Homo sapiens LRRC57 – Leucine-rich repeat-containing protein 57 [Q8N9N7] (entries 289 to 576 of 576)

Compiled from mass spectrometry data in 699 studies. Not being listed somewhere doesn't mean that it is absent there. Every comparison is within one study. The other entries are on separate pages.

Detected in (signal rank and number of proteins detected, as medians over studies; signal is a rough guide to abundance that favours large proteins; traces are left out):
• iPSC-derived myoblasts: #3100 of 5700 (1 study)
• interventricular septum: #3000 of 5400 (1 study)
• MOLM-13 cells: #3100 of 5800 (3 studies, 2100 to 3900)
• AML cells: #3200 of 6000 (3 studies, 3000 to 4200)
• bone marrow mesenchymal stem cells: #3400 of 7100 (1 study)
• LP-1 cells: #3700 of 8100 (1 study)
• HFFF2 cells (Homo sapiens with Human betaherpesvirus 5): #3400 of 6800 (1 study)
• prostate cancer cells: #4000 of 9600 (1 study)
• MDA-MB-415 cells: #2600 of 4000 (1 study)
• giant cell tumor of bone cells: #3500 of 7000 (1 study)
• EA.hy926 cells: #3700 of 7900 (2 studies, 3600 to 3700)
• craniopharyngioma: #3000 of 5300 (1 study)
• SKOV3-IP1 cells: #3300 of 6300 (1 study)
• stem cell-derived cerebral organoids: #3100 of 5600 (1 study)
• MelJuSo cells: #3400 of 6700 (1 study)
• HEL92.1.7 cells: #3200 of 5800 (1 study)
• fibroblasts: #3500 of 7000 (4 studies, 2600 to 4200)
• diffuse intrinsic pontine glioma cells: #2700 of 4100 (1 study)
• umbilical vein endothelial cells: #3200 of 5900 (3 studies, 1600 to 3700)
• intestinal organoid monolayers (Homo sapiens with microbial community): #3300 of 6300 (1 study)
• HEK293 Flp-In cells: #3900 of 8400 (1 study)
• Jurkat cells: #3600 of 7500 (9 studies, middle half 2300 to 4100)
• Hep3B2.1-7 cells: #3400 of 6600 (1 study)
• OPM-2 cells: #3800 of 8100 (1 study)
• TEX cells: #3500 of 6800 (1 study)
• A673 cells: #3200 of 5900 (2 studies, 2800 to 3600)
• GP2d cells: #3300 of 6200 (1 study)
• kidney cortex: #3300 of 6200 (1 study)
• HL-60 cells: #2900 of 4600 (2 studies, 2500 to 3200)
• BLM cells: #3700 of 7700 (1 study)
• low-grade serous ovarian carcinoma cell lines: #3100 of 5500 (1 study)
• MCF-7 cells: #3600 of 7000 (12 studies, middle half 3400 to 4000)
• MM.1S cells: #3400 of 6400 (6 studies, 2200 to 4400)
• osteoblasts: #3600 of 7100 (1 study)
• JeKo-1 cells: #3200 of 5500 (1 study)
• lung microvascular endothelial cells: #2900 of 4600 (1 study)
• breast tumor: #3000 of 4900 (3 studies, 2700 to 3300)
• MDA-MB-231 cells: #3200 of 5700 (17 studies, middle half 2400 to 3500)
• bronchial epithelial cells: #2900 of 4600 (2 studies, 2500 to 3300)
• NIH:OVCAR-3 cells: #3000 of 4900 (1 study)
• colorectal cancer organoids: #3400 of 6300 (2 studies, 2800 to 4000)
• SNU-423 cells: #3500 of 6600 (1 study)
• HEK293A cells: #2900 of 4400 (1 study)
• PC-3 cells: #3600 of 6900 (7 studies, 2200 to 4300)
• endothelial cells: #2900 of 4300 (1 study)
• fibroblasts (Homo sapiens with Murine respirovirus): #3700 of 7300 (1 study)
• gastric cancer cell lines: #3800 of 7500 (1 study)
• fibroblasts (Homo sapiens with human cytomegalovirus): #3600 of 6600 (1 study)
• SW620 cells: #3600 of 6800 (3 studies, 2800 to 4100)
• HUVEC-CS cells: #3400 of 5900 (1 study)
• ovarian clear cell carcinoma cells: #3500 of 6100 (1 study)
• Capan-2 cells: #3100 of 4900 (1 study)
• H460 cells: #3600 of 6500 (1 study)
• heart: #2900 of 4400 (1 study)
• iPSC-derived cardioids: #3000 of 4600 (1 study)
• pancreatic stellate cells: #2900 of 4200 (1 study)
• synovial membrane: #3700 of 7000 (1 study)
• ovarian tumor: #3800 of 7300 (3 studies, 3400 to 4600)
• patient-derived tumoroids: #3600 of 6600 (1 study)
• pancreatic duct-like organoids: #3200 of 5200 (2 studies, 2500 to 4000)
• A549 cells: #3900 of 7700 (12 studies, middle half 3800 to 4100)
• RKO cells: #3600 of 6300 (4 studies, 2500 to 4500)
• bronchial epithelial cells (Homo sapiens with Severe acute respiratory syndrome coronavirus 2): #3300 of 5400 (1 study)
• bronchial epithelial cells (Homo sapiens with Severe acute respiratory syndrome-related coronavirus): #3300 of 5400 (1 study)
• CD4+ T cells: #4000 of 7700 (2 studies, 2700 to 5200)
• organotypic epidermis: #3700 of 6700 (1 study)
• 293T cells (Homo sapiens with Severe acute respiratory syndrome coronavirus 2): #3900 of 7600 (1 study)
• KURAMOCHI cells: #3200 of 5100 (1 study)
• 293T cells: #4000 of 7600 (1 study)
• LS174T cells: #3500 of 6000 (1 study)
• N/TERT-1 keratinocytes: #3800 of 6900 (1 study)
• tumor: #3600 of 6200 (1 study)
• Huh7 cells (Homo sapiens with MERS coronavirus): #3800 of 6900 (1 study)
• DAOY cells: #3800 of 7000 (1 study)
• embryoid bodies: #3900 of 7200 (1 study)
• HEK293T cells (Homo sapiens with Severe acute respiratory syndrome coronavirus 2): #3300 of 5200 (1 study)
• cultured adipocytes: #3600 of 6000 (1 study)
• A1847 cells: #3100 of 4400 (1 study)
• pelvis: #3400 of 5400 (1 study)
• Hs 578T cells: #3500 of 5600 (2 studies, 3400 to 3600)
• DKFZ-BT40 cells: #3500 of 5600 (1 study)
• KYSE-270 cells: #4200 of 8300 (1 study)
• foreskin fibroblasts: #3900 of 7200 (1 study)
• dermal lymphatic endothelial cells: #3200 of 4600 (1 study)
• NCI-H1975 cells: #4100 of 7900 (1 study)
• HBEC3-KT cells: #3200 of 4600 (1 study)
• mesenchymal stem cells: #3900 of 6900 (2 studies, 2900 to 4800)
• LNCaP cells: #3800 of 6600 (3 studies, 2200 to 4100)
• jejunal enterocytes: #3700 of 6200 (1 study)
• DU145 cells: #3700 of 6200 (2 studies)
• naive T cells: #3400 of 5400 (1 study)
• Burkitt lymphoma tumor: #3300 of 4900 (1 study)
• testis: #3600 of 5700 (1 study)
• stem cell-derived islets: #3300 of 4700 (1 study)
• SKM-1 cells: #3700 of 6000 (1 study)
• HFFF2 cells: #3900 of 6700 (1 study)
• pancreatic cancer cells: #4000 of 7000 (2 studies, 3900 to 4100)
• KG-1a cells: #3700 of 6000 (1 study)
• U937 cells: #4000 of 6800 (2 studies, 3900 to 4000)
• Mono-Mac-6 cells: #3700 of 6000 (1 study)
• monocyte-derived macrophages: #3700 of 5800 (4 studies, 3100 to 4500)
• MIA PaCa-2 cells: #4000 of 6800 (5 studies, 3300 to 4200)
• VCaP cells: #3900 of 6300 (2 studies, 3100 to 4600)
• PLB-985 cells: #3800 of 5900 (1 study)
• esophagus: #3800 of 5900 (2 studies, 3700 to 3900)
• ME-1 cells: #3700 of 5800 (1 study)
• PL-21 cells: #3700 of 5700 (1 study)
• melanoma: #4200 of 7400 (2 studies, 4000 to 4500)
• EGI-1 cells: #3800 of 5800 (1 study)
• pancreatic tumor: #4300 of 7600 (1 study)
• colon cancer cells: #3900 of 6100 (1 study)
• T-REx-293 cells: #4700 of 8900 (1 study)
• PSN1 cells: #4700 of 8900 (1 study)
• bone marrow plasma cells: #3800 of 5900 (1 study)
• PNT1A cells: #3600 of 5300 (1 study)
• KG-1 cells: #3900 of 6000 (1 study)
• RS4;11 cells: #3800 of 5800 (1 study)
• intestinal epithelial cell monolayers: #3700 of 5500 (1 study)
• kidney tubulointerstitium: #4100 of 6800 (1 study)
• VL-17A cells: #3900 of 6100 (1 study)
• induced pluripotent stem cells: #4500 of 7900 (9 studies, middle half 4300 to 4800)
• Flp-In 293 cells: #4400 of 7700 (1 study)
• SET-2 cells: #3900 of 5900 (1 study)
• HT-1080 cells: #4600 of 8200 (1 study)
• PEO1 cells: #4100 of 6300 (1 study)
• jejunal mucosa: #4100 of 6400 (1 study)
• U1 cells (Homo sapiens with Human immunodeficiency virus 1): #4100 of 6400 (1 study)
• A549 cells (Homo sapiens with Influenza A virus): #4800 of 8800 (2 studies, 4600 to 5100)
• induced hepatocytes: #4000 of 5900 (1 study)
• astrocytes (Homo sapiens with Severe acute respiratory syndrome coronavirus 2): #3900 of 5600 (1 study)
• Huh7 cells (Homo sapiens with Severe acute respiratory syndrome coronavirus 2): #4500 of 7600 (1 study)
• renal proximal tubular epithelial cells: #4500 of 7500 (1 study)
• astrocytes (Homo sapiens with Human immunodeficiency virus 1 with Severe acute respiratory syndrome coronavirus 2): #3900 of 5600 (1 study)
• renal proximal tubular epithelial cells (Homo sapiens with BK polyomavirus): #4500 of 7500 (1 study)
• GAMG cells: #4400 of 7000 (2 studies, 4200 to 4500)
• astrocytes: #3900 of 5600 (1 study)
• OVCAR-8 cells: #4100 of 6000 (1 study)
• SIG-M5 cells: #4000 of 5800 (1 study)
• colon organoids: #4400 of 6800 (1 study)
• CD8+ CAR-T cells: #4300 of 6400 (1 study)
• THP-1 macrophages (Homo sapiens with Vaccinia virus): #4600 of 7200 (1 study)
• MM6 cells: #4100 of 5900 (1 study)
• A549-hACE2 cells (Homo sapiens with Severe acute respiratory syndrome coronavirus 2): #4400 of 6700 (1 study)
• A549-hACE2 cells: #4400 of 6700 (1 study)
• enteroids: #4300 of 6300 (1 study)
• AsPC-1 cells: #4400 of 6700 (1 study)
• Calu-3 cells (Homo sapiens with Severe acute respiratory syndrome coronavirus 2): #4700 of 7400 (3 studies, 4000 to 5000)
• valve interstitial cells: #4700 of 7600 (1 study)
• QBI-293 cells: #4500 of 7000 (1 study)
• kidney: #4400 of 6400 (1 study)
• BJ-5ta cells: #4400 of 6400 (1 study)
• A-498 cells: #4800 of 7400 (1 study)
• Calu-3 cells: #4900 of 7400 (2 studies, 4900 to 5000)
• liver sinusoidal endothelial cells: #4800 of 6800 (1 study)
• EBC-1 cells: #4900 of 7100 (1 study)
• IMR-90 cells: #5000 of 7500 (1 study)
• cultured cancer cells: #5400 of 8300 (1 study)

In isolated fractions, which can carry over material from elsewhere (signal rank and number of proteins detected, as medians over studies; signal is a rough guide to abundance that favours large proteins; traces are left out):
• NBL-S cells, plasma membrane: #490 of 4800 (1 study)
• NGP cells, plasma membrane: #580 of 5500 (1 study)
• NLF cells, plasma membrane: #550 of 4300 (1 study)
• red blood cells, membranes: #290 of 1100 (1 study)
• SH-SY5Y cells, plasma membrane: #690 of 4600 (1 study)
• spinal cord, synaptoneurosomes: #800 of 5500 (1 study)
• amniotic fluid, extracellular vesicles: #690 of 4100 (2 studies, 400 to 980)
• brain, extracellular vesicles: #570 of 2400 (2 studies, 370 to 780)
• brain white matter, myelin: #780 of 4600 (1 study)
• LAPC-4 cells, extracellular vesicles: #890 of 5600 (1 study)
• HEK293T cells, extracellular vesicles: #790 of 4200 (1 study)
• SK-N-BE(2)-C cells, plasma membrane: #860 of 4900 (1 study)
• neuroblastoma xenograft, plasma membrane: #880 of 4400 (1 study)
• seminal plasma, extracellular vesicles: #670 of 2200 (1 study)
• MOLM-14 cells, extracellular vesicles: #770 of 2800 (1 study)
• NB-EBC1 cells, plasma membrane: #1000 of 5000 (1 study)
• PANC-1 cells, extracellular vesicles: #750 of 2500 (1 study)
• metastatic melanoma tissue, extracellular vesicles: #1200 of 6000 (1 study)
• cerebral cortex, synaptoneurosomes: #1300 of 5400 (1 study)
• angular gyrus, sarkosyl-insoluble fraction: #1500 of 7500 (1 study)
• HEK293 cells, mitochondria: #1600 of 7000 (2 studies, 1400 to 1800)
• iPSC-derived cardiac fibroblast matrix, decellularized extracellular matrix: #1700 of 5700 (1 study)

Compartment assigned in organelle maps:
• plasma membrane: U2OS cells, Flp-In 293 cells, HEK293 cells, iNeurons, CFBE41o- cells, A549 cells
• cytoplasm (UniProt gives membrane): MRC-5 cells, fibroblasts, liver

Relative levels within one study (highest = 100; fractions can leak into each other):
• BT-20 cells 100, CAL-51 cells 84, HCC1419 cells 75, T47D cells 73, down to MCF7 cells 49
• embryoid bodies 100, foreskin fibroblasts 77, embryonic stem cells 55
• COR-L24 cells 100, TT cells 85, SU.86.86 cells 71, KYSE-270 cells 40
• PLC/PRF/5 cells 100, SNU-182 cells 68, SNU-387 cells 63, HuH-1 cells 53, down to HuH-6 cells 18
• LPS141 cells 100, K562 cells 100, SK-MEL-147 cells 65, A431 cells 63, down to NCI-H1975 cells 42
• Panc 10.05 cells 100, HPAC cells 54, PANC-1 cells 19, MIA PaCa-2 cells 16, down to SW1990 cells 7
• PLC/PRF/5 cells 100, PH5CM-LTb1 cells 73, SNU-182 cells 68, SNU-387 cells 62, down to Huh-6 cells 18
• GIN8 cells membranes 100, GIN31 cells membranes 99, astrocytes membranes 79, GIN28 cells membranes 25
• MOLM-16 cells 100, K562 cells 95, NOMO-1 cells 42
• fractions of HEK293T cells: microsomes 100, whole 93, REEP5-positive ER membrane vesicles 40
• fractions of MDA-MB-231 cells: large extracellular vesicles 100, small extracellular vesicles 89, motile vesicles 51, blebbisomes 34

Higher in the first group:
• CR-1-31-B (10 nM, 36 h) vs DMSO — BRAF-inhibitor-resistant human A375R melanoma cells selected with PLX4032 — 1.5-fold (n=4)
• 7 days storage vs immediate processing, citrate tube — large extracellular vesicles isolated from blood plasma of healthy adults — 10-fold (n=3)
• bone marrow (immature) reticulocytes vs circulating reticulocytes — human bone marrow reticulocytes vs human circulating reticulocytes isolated from peripheral blood — 1.5-fold (n=4)
• SARS-CoV-2 infection (24 h) vs mock — human Calu-3 cells — 1.3-fold (n=3)
• cortical organoids (IDMA medium) vs undifferentiated iPSCs — 10-week cortical organoids differentiated from human induced pluripotent stem cells vs human induced pluripotent stem cells (UCLiOO017-A-1 line) — 3.1-fold (n=3)
• 120 days of differentiation vs undifferentiated stem cells — human neocortex-derived neuroepithelial stem cell cultures — 2.4-fold (n=2)
• embryoid bodies vs iPSCs — embryoid bodies differentiated from human hi12 iPSCs vs human hi12 induced pluripotent stem cells — 1.5-fold (n=3)
• embryoid body differentiation vs undifferentiated stem cells — embryoid bodies differentiated from human H9 embryonic stem cells vs human H9 embryonic stem cells — 1.8-fold (n=3)
• embryoid body differentiation vs undifferentiated stem cells — embryoid bodies differentiated from human HS980 embryonic stem cells vs human HS980 embryonic stem cells — 1.7-fold (n=3)
• neoplastic parenchyma vs histologically healthy acinar parenchyma — microdissected parenchymal regions of pancreas from pancreatic ductal adenocarcinoma patients — 1.7-fold (n=9)
• TSPAN2 overexpression vs CD63 overexpression — extracellular vesicles from human HEK-293T cells — 1.5-fold (n=3)
• induced hepatocytes vs iPSCs, both control — induced hepatocytes differentiated from human iPSCs in culture vs human induced pluripotent stem cells — 2.6-fold (n=5)
• Ngn2-induced neurons (18 days) vs hiPSCs — human hiPSC-derived Ngn2-induced neurons vs human hiPSCs — 11-fold (n=2)
• day 1 vs day 0 of neuronal differentiation — H9 human embryonic stem cells differentiating into induced neurons by NGN2 induction — 1.4-fold (n=2)
• day 2 vs day 0 of neuronal differentiation — H9 human embryonic stem cells differentiating into induced neurons by NGN2 induction — 1.9-fold (n=2)
• day 4 vs day 0 of neuronal differentiation — H9 human embryonic stem cells differentiating into induced neurons by NGN2 induction — 2.8-fold (n=2)
• day 6 vs day 0 of neuronal differentiation — H9 human embryonic stem cells differentiating into induced neurons by NGN2 induction — 4.1-fold (n=2); this study has 3 more such comparisons
• 9 days of differentiation vs undifferentiated iPSCs — human iPSC-derived NGN2-induced glial-free excitatory neurons (igNeurons) differentiated from iPSCs — 3.6-fold (n=3)
• day 40 neurons vs undifferentiated iPSCs — human iPSC-derived NGN2-induced glial-free excitatory neurons (igNeurons) differentiated from iPSCs — 6.3-fold (n=3)
• day 7 of neuronal induction vs undifferentiated iPSCs — human iPSC-derived cells carrying doxycycline-inducible NGN2, cultured feeder-free — 2.9-fold (n=3)
• day 14 of neuronal induction vs undifferentiated iPSCs — human iPSC-derived cells carrying doxycycline-inducible NGN2, cultured feeder-free — 3.2-fold (n=3)
• day 17 of differentiation vs day 0 — human induced pluripotent stem cells differentiated into keratinocytes in culture — 2.4-fold (n=5)
• day 3 of neuronal differentiation vs undifferentiated iPSCs — human KOLF2.1J iPSCs differentiated into neurons in culture — 2.5-fold (n=5)
• day 7 of neuronal differentiation vs undifferentiated iPSCs — human KOLF2.1J iPSCs differentiated into neurons in culture — 4.6-fold (n=5)
• day 10 of neuronal differentiation vs undifferentiated iPSCs — human KOLF2.1J iPSCs differentiated into neurons in culture — 5.8-fold (n=5)
• day 14 of neuronal differentiation vs undifferentiated iPSCs — human KOLF2.1J iPSCs differentiated into neurons in culture — 5.3-fold (n=5); this study has 2 more such comparisons
• day 5 vs day 0 of doxycycline-induced NGN3 differentiation — human NGN3-inducible iPSC-derived neurons (NGN3m line) differentiated in culture — 1.7-fold (n=3)
• activation for 6 h vs unstimulated — human Jurkat T cells — 2.6-fold (n=3)
• MYLIP knockdown vs non-targeting control — lysosomes isolated by Lyso-IP from human K562 CRISPRi cells (total lysosomal extract) — 1.3-fold (n=3)
• imatinib-resistant ImR vs parental K562, both drug-free — human K562 chronic myeloid leukemia cells and their imatinib-resistant derivative ImR — 1.7-fold (n=4)
• day 15 of differentiation vs day 0, wild type — human LUHMES cells differentiated towards neurons in culture — 3.1-fold (n=3)
• long-term estrogen deprivation vs parental regular medium — human MCF7 breast cancer cells — 1.5-fold (n=3)
• 5 uM brequinar (7 days) vs DMSO — human PaTu-8902 pancreatic cancer cells — 1.3-fold (n=3)
• doxycycline-induced EWSR1-FLI1 knockdown vs untreated — human RD-ES Ewing sarcoma cells with doxycycline-inducible EWSR1-FLI1 shRNA — 1.5-fold (n=3)
• day 3 vs day 0 of neuronal induction, 2D culture — human ReNcell neural stem cells differentiated into neurons — 1.8-fold (n=2)
• day 8 vs day 0 of neuronal induction, 2D culture — human ReNcell neural stem cells differentiated into neurons — 2-fold (n=2)
• day 18 vs day 0 of neuronal induction, 2D culture — human ReNcell neural stem cells differentiated into neurons — 2.2-fold (n=2)
• day 3 vs day 0 of neuronal induction, 3D culture — human ReNcell neural stem cells differentiated into neurons — 1.7-fold (n=2); this study has 2 more such comparisons
• retinoic acid (7 days) vs vehicle — human SH-SY5Y neuroblastoma cells — quantified only in RA 7 d (n=3)
• differentiated vs undifferentiated, wild type — human SH-SY5Y neuroblastoma cells — 1.6-fold (n=3)
• differentiation for 10 days vs undifferentiated, wild type — human SH-SY5Y neuroblastoma cells — 1.5-fold (n=3)
• 4 days vs 0 min of differentiation — human pluripotent stem cells differentiating into cerebral organoids — 1.3-fold (n=4)
• 8 days vs 0 min of differentiation — human pluripotent stem cells differentiating into cerebral organoids — 2-fold (n=4)
• MZ1-resistant vs parental — human SUM159 breast cancer cells — 1.8-fold (n=4)
• TNF plus cycloheximide (4 h) vs before treatment — culture supernatant of human THP-1 cells — quantified only in 4 h (n=4)
• 2% DMSO vs N2B27 medium without DMSO — human naive pluripotent stem cells differentiated in 2D culture toward trophectoderm — 1.6-fold
• temozolomide for 6 days vs untreated — human U251 glioblastoma cells under continuous temozolomide treatment — 2-fold (n=5)
• temozolomide for 10 days vs untreated — human U251 glioblastoma cells under continuous temozolomide treatment — 1.8-fold (n=5)
• DON vs untreated — human U937 promonocytic cells — 1.3-fold (n=3)
• DON plus prostratin vs untreated — human U937 promonocytic cells — 1.3-fold (n=3)
• aging vs control — human WI-38 fibroblast cells — 1.7-fold

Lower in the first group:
• 22Rv1 prostate cancer cells vs benign RWPE-1 cells, both in MEM — human 22Rv1 prostate cancer cells vs human RWPE-1 benign prostate epithelial cells — 2.1-fold (n=3)
• BRAF-inhibitor-resistant A375R vs parental A375, both DMSO-treated — BRAF-inhibitor-resistant human A375R melanoma cells selected with PLX4032 vs human A375 melanoma cells — 1.6-fold (n=4)
• EBV infection (2 days) vs uninfected — primary B cells isolated from human peripheral blood and cultured — 1.4-fold (n=3)
• colon tumour vs non-tumour mucosa — extracellular vesicles isolated from the interstitium of human colon tissue — 1.5-fold (n=10)
• colorectal cancer vs adenoma — colorectal carcinoma tissue vs colorectal adenoma tissue — 1.5-fold (n=30)
• toxic epidermal necrolysis vs healthy skin — pan-cytokeratin-positive keratinocytes laser-microdissected from FFPE skin biopsies of people — 1.6-fold (n=5)
• FBXO31 D334N vs wild-type FBXO31, both induced with Shield-1 for 12 h — FBXO31-knockout human HEK293T cells carrying Shield-1-inducible DD-FLAG-FBXO31 — 1.4-fold (n=3)
• DMAG-17 (3 days) vs untreated — proliferative early-passage human IMR90 lung fibroblasts — 1.9-fold (n=3)
• iPSC 201B7 vs parental dermal fibroblasts — human induced pluripotent stem cells 201B7 vs human dermal fibroblasts HDF1388 in culture — 1.9-fold (n=3)
• day 7 of differentiation vs day 0 iPSCs — human Ff-I01 iPSCs differentiated into hepatocyte-like cells in 2D culture — 1.3-fold (n=3)
• differentiation day 4 (96 h) vs proliferating myoblasts (day -1) — immortalized human KM155C25 skeletal muscle satellite cells — 1.3-fold (n=3)
• LNCaP prostate cancer cells vs benign RWPE-1 cells, both in MEM — human LNCaP prostate cancer cells vs human RWPE-1 benign prostate epithelial cells — 2.2-fold (n=3)
• lung tumor vs normal tumor-adjacent tissue — lung tissue of non-small cell lung cancer patients — 1.6-fold (n=25)
• IGF1 supplementation vs none, day 9 of differentiation — primary human myotubes differentiated in culture from skeletal muscle myoblasts in serum-free medium — 1.6-fold (n=4)
• day 10 vs day 1 of differentiation, with IGF1 — primary human myotubes differentiated in culture from skeletal muscle myoblasts in serum-free medium — 1.7-fold (n=4)
• 100 nM IMP1088 for 18 h vs DMSO — membrane proteins enriched by Triton X-114 phase separation from human P493-6 cells — 1.7-fold (n=4)
• long-term zinc treatment vs untreated — human PC-3 prostate cancer cells — 1.6-fold (n=3)
• 48 h after enzymatic dissociation vs undissociated monolayer — human induced pluripotent stem cell-derived retinal pigment epithelium monolayers — 1.5-fold (n=3)

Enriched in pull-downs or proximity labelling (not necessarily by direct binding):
• FLAG-AK2 pull-down vs empty vector pull-down, both SDA crosslinked in cells — anti-FLAG pull-downs from human 293 cells transfected with FLAG-AK2 vs anti-FLAG pull-downs from human 293 cells transfected with empty vector — 3-fold (n=3)
• Kir2.1 wild-type BioID vs transmembrane control BioID — BirA*-FLAG bait BioID streptavidin pull-downs from human Flp-In T-REx 293 cells — quantified only in Kir2.1 WT (n=3)
• Kir2.1 Δ314-315 mutant BioID vs transmembrane control BioID — BirA*-FLAG bait BioID streptavidin pull-downs from human Flp-In T-REx 293 cells — quantified only in Kir2.1 mutant (n=3)
• late endosome/lysosome APEX2 (LAMTOR1) vs cytosolic APEX2 (NES) — streptavidin pull-downs of APEX2-biotinylated proteins from human HEK293T cells — 2.8-fold (n=3)

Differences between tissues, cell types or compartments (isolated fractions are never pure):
• primary adipocytes vs stromal vascular fraction — Homo sapiens — 1.7-fold higher (n=7)
• density fraction 4 (endo-lysosomal-enriched EVs) vs fraction 1 (plasma membrane-enriched EVs) — extracellular vesicles isolated by density gradient from postmortem brain tissue of individuals with Alzheimer's disease — 2.2-fold lower (n=8)
• density fraction 7 (mitochondria-enriched EVs) vs fraction 4 (endo-lysosomal-enriched EVs) — extracellular vesicles isolated by density gradient from postmortem brain tissue of individuals with Alzheimer's disease — 2.1-fold lower (n=8)
• density fraction 8 vs fraction 1 — extracellular vesicles isolated by density gradient from postmortem brain tissue of individuals with Alzheimer's disease — 3-fold lower (n=5)
• nucleus vs cytosol, resting cells — Homo sapiens CD4+ T cells — 3.8-fold lower (n=3)
• membrane/organelle fraction vs cytosol, resting cells — Homo sapiens CD4+ T cells — 1.9-fold lower (n=3)
• heavy EVs vs small EVs — conditioned medium of human DiFi colorectal cancer cells grown in a 3D hollow-fiber bioreactor — quantified only in Small EVs (n=4)
• non-vesicular fraction vs small EVs — conditioned medium of human DiFi colorectal cancer cells grown in a 3D hollow-fiber bioreactor — quantified only in Small EVs (n=4)
• fibroblasts vs iPSCs — Homo sapiens — 1.6-fold higher (n=3)
• foreskin fibroblasts vs H9 embryonic stem cells — Homo sapiens — 1.4-fold higher (n=3)
• foreskin fibroblasts vs HS980 embryonic stem cells — Homo sapiens — 1.6-fold higher (n=3)
• plasma membrane vs crude membrane in HBMEC/ciB cells — Homo sapiens HBMEC/ciB cells — 1.6-fold higher (n=3)
• neurites vs somata, wild-type ZNF804A — Homo sapiens iPSC-derived cortical neurons — 1.7-fold higher (n=5)
• 100,000 g pellet vs 10,000 g pellet — extracellular vesicles from conditioned medium of human Jurkat cells — 3.3-fold higher (n=3)
• MoVes vs small EVs — extracellular vesicles from human MDA-MB-231 breast cancer cells — 1.6-fold lower (n=3)
• hSYN1::dTomato+ neurons vs SOX2::EGFP+ progenitors at day 90 — Homo sapiens — 1.3-fold lower (n=3)
• small extracellular vesicles vs cell lysate — human SW480 colorectal cancer cells — quantified only in SW480 sEV (n=3)
• large extracellular vesicles vs cell lysate — human SW480 colorectal cancer cells — quantified only in SW480 lEV (n=3)
• small extracellular vesicles vs cell lysate — human SW620 colorectal cancer cells — quantified only in SW620 sEV (n=3)
• large extracellular vesicles vs cell lysate — human SW620 colorectal cancer cells — quantified only in SW620 lEV (n=3)
• small membrane-bound remnants vs cell lysate — human SW620 colorectal cancer cells — quantified only in SW620 sMB-R (n=3)
• extracellular vesicles vs whole cell lysate — Homo sapiens trophectoderm stem cells — quantified only in EVs (n=6)
• whole adipose tissue vs stromal vascular fraction — Homo sapiens — 1.5-fold higher (n=7)